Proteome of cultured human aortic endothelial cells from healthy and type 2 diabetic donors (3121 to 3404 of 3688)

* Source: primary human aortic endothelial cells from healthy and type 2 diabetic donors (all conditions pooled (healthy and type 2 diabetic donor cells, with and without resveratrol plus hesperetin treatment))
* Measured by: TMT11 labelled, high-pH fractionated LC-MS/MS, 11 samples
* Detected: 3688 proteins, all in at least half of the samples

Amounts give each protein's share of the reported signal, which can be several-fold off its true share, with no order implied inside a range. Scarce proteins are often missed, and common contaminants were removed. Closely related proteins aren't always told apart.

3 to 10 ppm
Symbol	Protein
ABCB7	Iron-sulfur clusters transporter ABCB7, mitochondrial
ABHD16A	Phosphatidylserine lipase ABHD16A
ABI3	ABI gene family member 3
ACADS	Short-chain specific acyl-CoA dehydrogenase, mitochondrial
AGL	Glycogen debranching enzyme
AKAP8	A-kinase anchor protein 8
AKT1S1	Proline-rich AKT1 substrate 1
ALDH1A3	Retinaldehyde dehydrogenase 3
ANKHD1	Ankyrin repeat and KH domain-containing protein 1
ANTXR2	Anthrax toxin receptor 2
ARHGEF15	Rho guanine nucleotide exchange factor 15
ARHGEF17	Rho guanine nucleotide exchange factor 17
ARHGEF28	Rho guanine nucleotide exchange factor 28
ARL15	ADP-ribosylation factor-like protein 15
ARMC1	Armadillo repeat-containing protein 1
ARMC6	Armadillo repeat-containing protein 6
ARMC9	LisH domain-containing protein ARMC9
ASRGL1	Isoaspartyl peptidase/L-asparaginase
ATL2	Atlastin-2
ATP1A3	Sodium/potassium-transporting ATPase subunit alpha-3
ATP2C1	Calcium-transporting ATPase type 2C member 1
BAG1	BAG family molecular chaperone regulator 1
BCS1L	Mitochondrial chaperone BCS1
BECN1	Beclin-1
BLOC1S1	Biogenesis of lysosome-related organelles complex 1 subunit 1
BRIX1	Ribosome biogenesis protein BRX1 homolog
C11orf68	UPF0696 protein C11orf68
C19orf53	Leydig cell tumor 10 kDa protein homolog
CAMK2G	Calcium/calmodulin-dependent protein kinase type II subunit gamma
CARD8	Caspase recruitment domain-containing protein 8
CASC3	Protein CASC3
CASP7	Caspase-7
CCDC88C	Protein Daple
CCNH	Cyclin-H
CCNK	Cyclin-K
CCS	Copper chaperone for superoxide dismutase
CD82	CD82 antigen
CDC23	Cell division cycle protein 23 homolog
CDIPT	CDP-diacylglycerol--inositol 3-phosphatidyltransferase
CDK12	Cyclin-dependent kinase 12
CDK4	Cyclin-dependent kinase 4
CEBPZ	CCAAT/enhancer-binding protein zeta
CHTOP	Chromatin target of PRMT1 protein
CIAO2B	Cytosolic iron-sulfur assembly component 2B
CLIP2	CAP-Gly domain-containing linker protein 2
CMTM3	CKLF-like MARVEL transmembrane domain-containing protein 3
CNBP	CCHC-type zinc finger nucleic acid binding protein
CNOT2	CCR4-NOT transcription complex subunit 2
CNOT3	CCR4-NOT transcription complex subunit 3
COG1	Conserved oligomeric Golgi complex subunit 1
COG3	Conserved oligomeric Golgi complex subunit 3
COG4	Conserved oligomeric Golgi complex subunit 4
COG5	Conserved oligomeric Golgi complex subunit 5
COPS7B	COP9 signalosome complex subunit 7b
COPS8	COP9 signalosome complex subunit 8
CPSF1	Cleavage and polyadenylation specificity factor subunit 1
CRELD1	Protein disulfide isomerase CRELD1
CRYZL1	Quinone oxidoreductase-like protein 1
CTIF	CBP80/20-dependent translation initiation factor
CYFIP2	Cytoplasmic FMR1-interacting protein 2
CYP27A1	Sterol 26-hydroxylase, mitochondrial
DCTN6	Dynactin subunit 6
DENND3	DENN domain-containing protein 3
DERL1	Derlin-1
DGLUCY	D-glutamate cyclase, mitochondrial
DIP2A	Disco-interacting protein 2 homolog A
DLGAP4	Disks large-associated protein 4
DNAJC17	DnaJ homolog subfamily C member 17
DNASE1L1	Deoxyribonuclease-1-like 1
DNMT1	DNA (cytosine-5)-methyltransferase 1
DNPH1	5-hydroxymethyl-dUMP N-hydrolase
DPP8	Dipeptidyl peptidase 8
DRAP1	Dr1-associated corepressor
DST	Dystonin
EBNA1BP2	Probable rRNA-processing protein EBP2
EBP	3-beta-hydroxysteroid-Delta(8),Delta(7)-isomerase
EFCAB14	EF-hand calcium-binding domain-containing protein 14
EIF1B	Eukaryotic translation initiation factor 1b
ELAPOR2	Endosome/lysosome-associated apoptosis and autophagy regulator family member 2
EMC4	ER membrane protein complex subunit 4
EPN1	Epsin-1
EPN3	Epsin-3
ERMP1	Endoplasmic reticulum metallopeptidase 1
EXOC6B	Exocyst complex component 6B
EXOSC2	Exosome complex component RRP4
EXOSC8	Exosome complex component RRP43
FAM89A	Protein FAM89A
FOXK1	Forkhead box protein K1
FTSJ3	pre-rRNA 2'-O-ribose RNA methyltransferase FTSJ3
GALNT4	Polypeptide N-acetylgalactosaminyltransferase 4
GAPVD1	GTPase-activating protein and VPS9 domain-containing protein 1
GID8	Glucose-induced degradation protein 8 homolog
GIMAP6	GTPase IMAP family member 6
GLMN	Glomulin
GLYR1	Cytokine-like nuclear factor N-PAC
GOLGA1	Golgin subfamily A member 1
GOLM1	Golgi membrane protein 1
GOLPH3L	Golgi phosphoprotein 3-like
GPAA1	GPI-anchor transamidase component GPAA1
GPN1	GPN-loop GTPase 1
GRK2	Beta-adrenergic receptor kinase 1
GSTZ1	Maleylacetoacetate isomerase
GTF2A1	Transcription initiation factor IIA subunit 1
GTPBP1	GTP-binding protein 1
GTPBP4	GTP-binding protein 4
HARS2	Histidine--tRNA ligase, mitochondrial
HDAC6	Protein deacetylase HDAC6
HDDC3	Guanosine-3',5'-bis(diphosphate) 3'-pyrophosphohydrolase MESH1
HIP1	Huntingtin-interacting protein 1
IAH1	Isoamyl acetate-hydrolyzing esterase 1 homolog
IFI35	Interferon-induced 35 kDa protein
IMPACT	Protein IMPACT
INTS3	Integrator complex subunit 3
IRF2BP2	Interferon regulatory factor 2-binding protein 2
ISCU	Iron-sulfur cluster assembly enzyme ISCU
IWS1	Protein IWS1 homolog
KIFBP	KIF-binding protein
KLHL1	Kelch-like protein 1
L3HYPDH	Trans-3-hydroxy-L-proline dehydratase
LAMTOR1	Ragulator complex protein LAMTOR1
LIG1	DNA ligase 1
LSM1	U6 snRNA-associated Sm-like protein LSm1
LSM14B	Protein LSM14 homolog B
LUC7L	Putative RNA-binding protein Luc7-like 1
MET	Hepatocyte growth factor receptor
MIEN1	Migration and invasion enhancer 1
MINK1	Misshapen-like kinase 1
MPG	DNA-3-methyladenine glycosylase
MPI	Mannose-6-phosphate isomerase
MRM3	rRNA methyltransferase 3, mitochondrial
MRPL16	Large ribosomal subunit protein uL16m
MRPL42	Large ribosomal subunit protein mL42
MRPS17	Small ribosomal subunit protein uS17m
MRPS35	Small ribosomal subunit protein mS35
MRTO4	mRNA turnover protein 4 homolog
MT1X/MT1G/MT2A/…	Metallothionein-1X
MTA1/MTA3	Metastasis-associated protein MTA1
MTMR1	Phosphatidylinositol-3-phosphate phosphatase MTMR1
MTMR10	Myotubularin-related protein 10
MTOR	Serine/threonine-protein kinase mTOR
NAA25	N-alpha-acetyltransferase 25, NatB auxiliary subunit
NBN	Nibrin
NCAPD2	Condensin complex subunit 1
NCBP2	Nuclear cap-binding protein subunit 2
NDC80	Kinetochore protein NDC80 homolog
NDUFA6	NADH dehydrogenase [ubiquinone] 1 alpha subcomplex subunit 6
NDUFA8	NADH dehydrogenase [ubiquinone] 1 alpha subcomplex subunit 8
NDUFB6	NADH dehydrogenase [ubiquinone] 1 beta subcomplex subunit 6
NEU1	Sialidase-1
NEXN	Nexilin
NFKBIB	NF-kappa-B inhibitor beta
NMD3	60S ribosomal export protein NMD3
NME1	Nucleoside diphosphate kinase A
NOTCH1	Neurogenic locus notch homolog protein 1
NRCAM	Neuronal cell adhesion molecule
NUDT16	U8 snoRNA-decapping enzyme
ODR4	Protein odr-4 homolog
OSBPL1A	Oxysterol-binding protein-related protein 1
P3H4	Endoplasmic reticulum protein SC65
PAPOLA	Poly(A) polymerase alpha
PARP14	Protein mono-ADP-ribosyltransferase PARP14
PARP9	Protein mono-ADP-ribosyltransferase PARP9
PCID2	PCI domain-containing protein 2
PCM1	Pericentriolar material 1 protein
PDCD11	Protein RRP5 homolog
PELP1	Proline-, glutamic acid- and leucine-rich protein 1
PI4KA	Phosphatidylinositol 4-kinase alpha
PIGK	GPI-anchor transamidase
PIN1/PIN1P1	Peptidyl-prolyl cis-trans isomerase NIMA-interacting 1
POFUT1	GDP-fucose protein O-fucosyltransferase 1
POLR1C	DNA-directed RNA polymerases I and III subunit RPAC1
POP1	Ribonucleases P/MRP protein subunit POP1
PPAN	Suppressor of SWI4 1 homolog
PPAT	Amidophosphoribosyltransferase
PPIE	Peptidyl-prolyl cis-trans isomerase E
PPP1CC	Serine/threonine-protein phosphatase PP1-gamma catalytic subunit
PPP1R21	Protein phosphatase 1 regulatory subunit 21
PPP2R1B	Serine/threonine-protein phosphatase 2A 65 kDa regulatory subunit A beta isoform
PPP6R1	Serine/threonine-protein phosphatase 6 regulatory subunit 1
PPWD1	Peptidylprolyl isomerase domain and WD repeat-containing protein 1
PRKCH	Protein kinase C eta type
PRKD2	Serine/threonine-protein kinase D2
PRP4K	Serine/threonine-protein kinase PRP4 homolog
PRPS1/PRPS1L1	Ribose-phosphate pyrophosphokinase 1
PTPRM	Receptor-type tyrosine-protein phosphatase mu
RAB43	Ras-related protein Rab-43
RAB4A	Ras-related protein Rab-4A
RABGGTB	Geranylgeranyl transferase type-2 subunit beta
RAVER1	Ribonucleoprotein PTB-binding 1
RB1	Retinoblastoma-associated protein
RBCK1	RanBP-type and C3HC4-type zinc finger-containing protein 1
RBPMS	RNA-binding protein with multiple splicing
RDH13	Retinol dehydrogenase 13
RETREG2	Reticulophagy regulator 2
RING1	E3 ubiquitin-protein ligase RING1
RNF167	E3 ubiquitin-protein ligase RNF167
ROBO4	Roundabout homolog 4
RPE	Ribulose-phosphate 3-epimerase
RPP30	Ribonuclease P protein subunit p30
RPRD2	Regulation of nuclear pre-mRNA domain-containing protein 2
RRP12	RRP12-like protein
RRS1	Ribosome biogenesis regulatory protein homolog
RWDD4	RWD domain-containing protein 4
SAFB	Scaffold attachment factor B1
SASH1	SAM and SH3 domain-containing protein 1
SCD5	Stearoyl-CoA desaturase 5
SCFD2	Sec1 family domain-containing protein 2
SCYL1	N-terminal kinase-like protein
SDAD1	Protein SDA1 homolog
SEC14L1	SEC14-like protein 1
SEC61G	Protein transport protein Sec61 subunit gamma
SEL1L3	Protein sel-1 homolog 3
SELENBP1	Methanethiol oxidase
SELENOS	Selenoprotein S
SF3B5	Splicing factor 3B subunit 5
SH2D3C	SH2 domain-containing protein 3C
SH3TC1	SH3 domain and tetratricopeptide repeat-containing protein 1
SHFL	Shiftless antiviral inhibitor of ribosomal frameshifting protein
SIPA1	Signal-induced proliferation-associated protein 1
SLC12A9	Solute carrier family 12 member 9
SLC25A17	Peroxisomal membrane protein PMP34
SLC38A10	Solute carrier family 38 member 10
SLC7A5	Large neutral amino acids transporter small subunit 1
SMARCA4	SWI/SNF-related matrix-associated actin-dependent regulator of chromatin subfamily A member 4
SMCHD1	Structural maintenance of chromosomes flexible hinge domain-containing protein 1
SMG9	Nonsense-mediated mRNA decay factor SMG9
SMNDC1	Survival of motor neuron-related-splicing factor 30
SMTN	Smoothelin
SMYD5	Protein-lysine N-trimethyltransferase SMYD5
SNW1	SNW domain-containing protein 1
SNX4	Sorting nexin-4
SORD	Sorbitol dehydrogenase
SPC24	Kinetochore protein Spc24
SRFBP1	Serum response factor-binding protein 1
SRP19	Signal recognition particle 19 kDa protein
STAU2	Double-stranded RNA-binding protein Staufen homolog 2
SUGP1	SURP and G-patch domain-containing protein 1
SULT1A1/SULT1A2	Sulfotransferase 1A1
SUMF1	Formylglycine-generating enzyme
TECPR1	Tectonin beta-propeller repeat-containing protein 1
TEK	Angiopoietin-1 receptor
TIMM8A	Mitochondrial import inner membrane translocase subunit Tim8 A
TIMP2	Metalloproteinase inhibitor 2
TMBIM6	Bax inhibitor 1
TMEM245	Transmembrane protein 245
TMEM87A	Transmembrane protein 87A
TMX4	Thioredoxin-related transmembrane protein 4
TNFAIP8L1	Tumor necrosis factor alpha-induced protein 8-like protein 1
TP53I11	Tumor protein p53-inducible protein 11
TPMT	Thiopurine S-methyltransferase
TPX2	Targeting protein for Xklp2
TRA2A	Transformer-2 protein homolog alpha
TRADD	Tumor necrosis factor receptor type 1-associated DEATH domain protein
TRAPPC13	Trafficking protein particle complex subunit 13
TRIM16/TRIM16L	Tripartite motif-containing protein 16
TRIM32	E3 ubiquitin-protein ligase TRIM32
TRIP11	Thyroid receptor-interacting protein 11
TRMT112	Multifunctional methyltransferase subunit TRM112-like protein
TSC22D4	TSC22 domain family protein 4
TSPAN9	Tetraspanin-9
TYMS	Thymidylate synthase
UBASH3B	Ubiquitin-associated and SH3 domain-containing protein B
UBE2C	Ubiquitin-conjugating enzyme E2 C
UBE2E3	Ubiquitin-conjugating enzyme E2 E3
UBE2Q1	Ubiquitin-conjugating enzyme E2 Q1
UBE4A	Ubiquitin conjugation factor E4 A
UBE4B	Ubiquitin conjugation factor E4 B
UBQLN4	Ubiquilin-4
UIMC1	BRCA1-A complex subunit RAP80
USP4	Ubiquitin carboxyl-terminal hydrolase 4
USP47	Ubiquitin carboxyl-terminal hydrolase 47
USP48	Ubiquitin carboxyl-terminal hydrolase 48
USP8	Ubiquitin carboxyl-terminal hydrolase 8
VIPAS39	Spermatogenesis-defective protein 39 homolog
VMA12	Vacuolar ATPase assembly protein VMA12
VPS13B	Intermembrane lipid transfer protein VPS13B
VPS33A	Vacuolar protein sorting-associated protein 33A
WDHD1	WD repeat and HMG-box DNA-binding protein 1
WDR37	WD repeat-containing protein 37
WDR91	WD repeat-containing protein 91
XPO4	Exportin-4
YIPF3	Protein YIPF3
YIPF6	Protein YIPF6
ZC3H18	Zinc finger CCCH domain-containing protein 18